Phenylalanine--tRNA ligase beta subunit (pheT), Streptomyces coelicolor [O88054]

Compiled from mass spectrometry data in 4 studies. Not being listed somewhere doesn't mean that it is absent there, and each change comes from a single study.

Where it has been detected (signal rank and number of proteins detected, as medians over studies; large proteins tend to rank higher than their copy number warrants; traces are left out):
- cultured cells; no. 250 of 1900 (4 studies, 120 to 370)

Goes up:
- Streptomyces coelicolor colonies grown on SFM agar; strain 2H1I vs wild type: 2.5x (n=3)
- Streptomyces coelicolor colonies grown on SFM agar; strain 9H1A vs wild type: 3.2x (n=3)